== Rattus norvegicus Hemgn, Hemogen [Q6AZ54] ==

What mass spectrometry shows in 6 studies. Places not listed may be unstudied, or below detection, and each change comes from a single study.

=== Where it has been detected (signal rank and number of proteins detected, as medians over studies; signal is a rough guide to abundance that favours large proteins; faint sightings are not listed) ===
spleen; rank 540 of 2600 (1 study)
spermatocytes; rank 900 of 4300 (1 study)
spermatids; rank 920 of 4200 (1 study)
primitive heart tube; rank 2400 of 7100 (1 study)
testis; rank 2000 of 2900 (3 studies, 1800 to 2400)

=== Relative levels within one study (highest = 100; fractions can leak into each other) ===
spleen 100, testis 15

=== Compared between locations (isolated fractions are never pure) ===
defect callus with scaffold vs contralateral bone, non-diabetic rats, 21 days — femoral bone tissue of rats — 2× lower (n=4)
defect callus with scaffold vs contralateral bone, diabetic rats, 21 days — femoral bone tissue of rats — 1.9× lower (n=4)
testis vs kidney — Rattus norvegicus — quantified only in testis (n=4)